# Pseudomonas aeruginosa Chitinase (chiC)

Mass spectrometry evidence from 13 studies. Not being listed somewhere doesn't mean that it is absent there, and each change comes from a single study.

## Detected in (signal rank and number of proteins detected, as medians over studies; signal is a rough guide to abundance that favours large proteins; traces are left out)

- pellicle biofilm — #1 of 1800 (1 study)
- cultured cells — #270 of 3100 (10 studies, middle half 110 to 400)
- cultured cells (Pseudomonas aeruginosa with Pseudomonas phage phiKZ) — #360 of 3000 (2 studies, 350 to 380)

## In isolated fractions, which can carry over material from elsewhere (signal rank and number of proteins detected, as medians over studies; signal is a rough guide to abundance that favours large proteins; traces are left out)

- cultured cells, soluble fraction — #200 of 2200 (1 study)

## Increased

- Pseudomonas aeruginosa clinical isolate LESB58 grown in cation-adjusted Mueller-Hinton broth | hydrogen peroxide (2 h) vs untreated 2 h control | 3.1× (n=4)

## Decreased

- Pseudomonas aeruginosa PA14 cultures | SsoPox W263I lactonase vs inactive SsoPox 5A8 | 4.1× (n=4)
- Pseudomonas aeruginosa PA14 cultures | GcL lactonase vs inactive SsoPox 5A8 | 13× (n=4)
- Pseudomonas aeruginosa PA14 cultures | SsoPox W263I plus GcL lactonases vs inactive SsoPox 5A8 | 3.6× (n=4)
- Pseudomonas aeruginosa cultured in LB medium to early stationary phase | oxaborole-resistant mutant 5 vs wild type | 4.9× (n=4)
- Pseudomonas aeruginosa cultured in LB medium to early stationary phase | oxaborole-resistant mutant 7 vs wild type | 4.9× (n=4)
- Pseudomonas aeruginosa cultured in LB medium to early stationary phase | oxaborole-resistant mutant 10 vs wild type | 8.3× (n=4)
- Pseudomonas aeruginosa cultured in LB medium to early stationary phase | oxaborole-resistant mutant 11 vs wild type | 39× (n=4)
- Pseudomonas aeruginosa UCBPP-PA14 cells in MOPS minimal medium | nutrient-replete growth vs 48 h nitrogen starvation | 24× (n=4)